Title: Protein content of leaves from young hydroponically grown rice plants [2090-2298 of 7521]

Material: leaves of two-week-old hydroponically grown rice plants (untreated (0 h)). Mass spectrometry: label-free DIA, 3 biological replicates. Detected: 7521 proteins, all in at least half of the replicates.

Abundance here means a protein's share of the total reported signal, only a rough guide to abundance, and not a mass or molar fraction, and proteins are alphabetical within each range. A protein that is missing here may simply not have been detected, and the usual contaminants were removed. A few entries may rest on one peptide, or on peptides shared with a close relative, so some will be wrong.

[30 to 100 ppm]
gene	protein name
4CLL4	4-coumarate--CoA ligase-like 4
AGO4A	Protein argonaute 4A
AMPD	Probable AMP deaminase
B1045B05.39-1	NADPH oxidoreductase homolog
B1088C09.41-1	NADH:ubiquinone reductase (non-electrogenic)
B1123E10.126	Tetratricopeptide repeat(TPR)-containing protein
B1386G10.6-1	41 kD chloroplast nucleoid DNA binding protein
CAD2	Cinnamyl alcohol dehydrogenase 2
CINV1	Cytosolic invertase 1
CKX1	Cytokinin dehydrogenase 1
CLPD1	Chaperone protein ClpD1, chloroplastic
CML13	Probable calcium-binding protein CML13
COPZ2	Coatomer subunit zeta-2
COX5C	Cytochrome c oxidase subunit 5C
CUTA1	Protein CutA 1, chloroplastic
CYP76M7	Ent-cassadiene C11-alpha-hydroxylase 1
D2HGDH	Probable D-2-hydroxyglutarate dehydrogenase, mitochondrial
DUT	Deoxyuridine 5'-triphosphate nucleotidohydrolase
DVR	Divinyl chlorophyllide a 8-vinyl-reductase, chloroplastic
EFTS	Elongation factor Ts, mitochondrial
FTSH6	ATP-dependent zinc metalloprotease FTSH 6, chloroplastic
GWD3	Phosphoglucan, water dikinase, chloroplastic
H3	Histone H3.3
HATB	Probable histone acetyltransferase type B catalytic subunit
HGO	Homogentisate 1,2-dioxygenase
LEA19	Late embryogenesis abundant protein 19
LOC_Os03g18020	Os03g0289400 protein
LOC_Os11g36470	ubiquitinyl hydrolase 1
LOC_Os11g43300	Retrotransposon protein, putative, Ty3-gypsy subclass
LOC_Os12g26830	Retrotransposon protein, putative, Ty3-gypsy subclass
LTD	Protein LHCP TRANSLOCATION DEFECT
MPK1	Mitogen-activated protein kinase 1
OJ1111_B11.12	Uncharacterized protein
OJ1340_C08.134	Os07g0640100 protein
OJ1369_G08.10-1	20 kDa chaperonin, chloroplast
OJ1442_E05.30	peptidylprolyl isomerase
OJ1607A12.5	Glutathione reductase
OJ1785_A05.8	Expressed protein
Os01g0101200	Os01g0101200 protein
Os01g0110400	Acetoacetyl-coenzyme A thiolase
Os01g0143300	Os01g0143300 protein
Os01g0214600	Esterase
Os01g0271400	ATP-dependent Clp protease proteolytic subunit
Os01g0276700	Pyruvate kinase
Os01g0284700	Peptidyl-prolyl cis-trans isomerase
Os01g0314300	MCT-1 protein-like
Os01g0317800	Os01g0317800 protein
Os01g0511300	Os01g0511300 protein
Os01g0566900	Os01g0566900 protein
Os01g0589800	Os01g0589800 protein
Os01g0610500	Protein YIP
Os01g0622300	Uroporphyrinogen decarboxylase 1, chloroplastic
Os01g0754100	DNA-binding protein-related-like
Os01g0762400	Mitochondrial import inner membrane translocase subunit TIM50
Os01g0763600	glycerophosphodiester phosphodiesterase
Os01g0924900	BRI1-KD interacting protein 112
Os02g0105200	Acetyltransferase component of pyruvate dehydrogenase complex
Os02g0181800	Os02g0181800 protein
Os02g0209000	Putative coatomer subunit beta'-3
Os02g0504500	Os02g0504500 protein
Os02g0582400	Os02g0582400 protein
Os02g0590400	Acyltransferase (46.9 kD) (1H765)
Os02g0618250	Nucleolar protein 10
Os02g0643500	Os02g0643500 protein
Os02g0709800	GTPase activating protein-like
Os02g0722800	Os02g0722800 protein
Os02g0736500	Nicastrin
Os03g0101100	Os03g0101100 protein
Os03g0117300	Beta-glucanase
Os03g0118600	Os03g0118600 protein
Os03g0163100	Os03g0163100 protein
Os03g0216600	Probable glucan 1,3-alpha-glucosidase
Os03g0266100	LIM-domain protein
Os03g0279950	Os03g0279950 protein
Os03g0284600	Os03g0284600 protein
Os03g0376100	Os03g0376100 protein
Os03g0425200	Inosine-uridine preferring nucleoside hydrolase
Os03g0659300	Os03g0659300 protein
Os03g0695500	Os03g0695500 protein
Os03g0704100	Os03g0704100 protein
Os03g0709000	Os03g0709000 protein
Os03g0832300	Os03g0832300 protein
Os03g0832600	Galactose kinase
Os04g0111225	Os04g0111225 protein
Os04g0311400	Os04g0311400 protein
Os04g0381000	Os04g0381000 protein
Os04g0382300	Os04g0382300 protein
Os04g0405100	Os04g0405100 protein
Os04g0406600	Arogenate dehydratase
Os04g0443500	Protein phosphatase methylesterase 1
Os04g0504600	Os04g0504600 protein
Os04g0533000	DEAD-box ATP-dependent RNA helicase 6
Os04g0665700	Zinc finger CCCH domain-containing protein 31
Os04g0671700	Os04g0671700 protein
Os05g0103500	Os05g0103500 protein
Os05g0132100	Long-chain-fatty-acid--CoA ligase
Os05g0145600	Os05g0145600 protein
Os05g0154800	U1 small nuclear ribonucleoprotein A
Os05g0218400	non-specific serine/threonine protein kinase
Os05g0302700	ADP/ATP translocase
Os05g0311000	Coatomer subunit delta-2
Os05g0547850	Cell death-related protein
Os05g0553700	Os05g0553700 protein
Os05g0564400	GTP-binding protein
Os06g0305200	Nuclear pore complex protein Nup155
Os06g0325500	Os06g0325500 protein
Os06g0326500	Mitochondrial glycoprotein-like
Os06g0354500	Acyl-coenzyme A oxidase
Os06g0503400	Reticulon-like protein
Os06g0573600	Beta-galactosidase 9
Os06g0591200	Os06g0591200 protein
Os06g0730600	Prolyl endopeptidase
Os07g0122400	Os07g0122400 protein
Os07g0170033	Os07g0170033 protein
Os07g0172500	DNA-directed RNA polymerase II 13.6K chain
Os07g0245200	Os07g0245200 protein
Os07g0246300	Os07g0246300 protein
Os07g0490400	peptidylprolyl isomerase
Os07g0495950	Os07g0495950 protein
Os07g0503300	Glycosyltransferase
Os07g0608500	30S ribosomal protein S3, chloroplastic
Os07g0664400	Os07g0664400 protein
Os08g0187800	Glucose-6-phosphate/phosphate translocator
Os08g0224700	26S proteasome non-ATPase regulatory subunit 1 homolog
Os08g0250200	Os08g0250200 protein
Os08g0374000	Os08g0374000 protein
Os08g0375400	Dirigent protein
Os08g0464000	Os08g0464000 protein
Os09g0101200	Os09g0101200 protein
Os09g0408600	Dihydrolipoamide acetyltransferase component of pyruvate dehydrogenase complex
Os09g0442300	Oryzain gamma chain
Os09g0460400	Os09g0460400 protein
Os09g0467100	phosphoribosylaminoimidazolesuccinocarboxamide synthase
Os09g0509000	Os09g0509000 protein
Os10g0467600	Eukaryotic translation initiation factor isoform 4E-2
Os10g0508400	Methionine aminopeptidase
Os10g0517500	Gamma-lyase
Os10g0552900	3-hydroxyisobutyryl-CoA hydrolase
Os10g0569600	Os10g0569600 protein
Os11g0138900	Os11g0138900 protein
Os11g0216300	Os11g0216300 protein
Os11g0240600	Os11g0240600 protein
Os11g0244800	PHD finger protein ALFIN-LIKE 8
Os11g0432900	Carboxypeptidase
Os11g0549620	Purple acid phosphatase
Os11g0707800	Os11g0707800 protein
Os12g0165000	Os12g0165000 protein
Os12g0514500	Os12g0514500 protein
Os12g0530100	Peroxidase
Os12g0538900	Os12g0538900 protein
Os12g0563600	Os12g0563600 protein
OSJNBa0016O02.9	indole-3-glycerol-phosphate synthase
OSJNBa0033B09.24	X8 domain-containing protein
OSJNBa0056L09.27	methylcrotonoyl-CoA carboxylase
OSJNBa0090O10.6	Myb-like domain-containing protein
OSJNBb0034P05.1	Expressed protein
OSJNBb0116K07.13	OSJNBb0116K07.13 protein
OsJ_01113	5'-nucleotidase domain-containing protein 4
OsJ_01171	FAD synthase
OsJ_02893	chitinase
OsJ_02894	Pyruvate kinase
OsJ_04352	Signal recognition particle subunit SRP72
OsJ_09181	diaminohydroxyphosphoribosylaminopyrimidine deaminase
OsJ_09877	Cathepsin propeptide inhibitor domain-containing protein
OsJ_10879	Uncharacterized protein
OsJ_11243	ATP-dependent Clp protease proteolytic subunit
OsJ_14693	Uncharacterized protein
OsJ_15225	OSJNBb0011N17.20 protein
OsJ_15260	Uncharacterized protein
OsJ_16640	DUF3700 domain-containing protein
OsJ_16671	Pre-mRNA cleavage factor Im 25 kDa subunit
OsJ_17132	Cullin family profile domain-containing protein
OsJ_17229	MPN domain-containing protein
OsJ_17643	NmrA-like domain-containing protein
OsJ_18003	Coatomer subunit delta
OsJ_18647	Uncharacterized protein
OsJ_20044	phosphopyruvate hydratase
OsJ_20675	Glutathione S-transferase
OsJ_21706	EF-hand domain-containing protein
OsJ_22844	Flavin-containing monooxygenase
OsJ_22958	SCP domain-containing protein
OsJ_23660	Uncharacterized protein
OsJ_23952	Protein CDI
OsJ_27326	Fe2OG dioxygenase domain-containing protein
OsJ_27364	3-oxoacyl-[acyl-carrier-protein] synthase
OsJ_28104	ubiquitinyl hydrolase 1
OsJ_28200	glutathione transferase
OsJ_31894	3-beta hydroxysteroid dehydrogenase/isomerase domain-containing protein
OsJ_34727	EML-like second beta-propeller domain-containing protein
OsJ_35028	Uncharacterized protein
OsJ_35559	AP complex subunit sigma
OsJ_35976	O-methyltransferase ZRP4
OST1A	Dolichyl-diphosphooligosaccharide--protein glycosyltransferase subunit 1A
P0009G03.2-1	Os01g0150000 protein
P0026H03.16-1	Os02g0198300 protein
P0475E07.126	phosphoglucomutase (alpha-D-glucose-1,6-bisphosphate-dependent)
P0524E08.108	Os07g0623000 protein
P0603C10.39-1	L-threonate dehydrogenase
P0643F09.19-1	Tubulin-specific chaperone A
PBC1	Proteasome subunit beta type-3
PEX11-5	Peroxisomal membrane protein 11-5
Q0ILR1	Putative thaumatin-like protein mRNA
rps2	Small ribosomal subunit protein uS2c
SDH7	Succinate dehydrogenase subunit 7, mitochondrial
TIM9	Mitochondrial import inner membrane translocase subunit Tim9
TIP1-2	Probable aquaporin TIP1-2
TUBB8	Tubulin beta-8 chain
URH1	Probable uridine nucleosidase 1
VLN3	Villin-3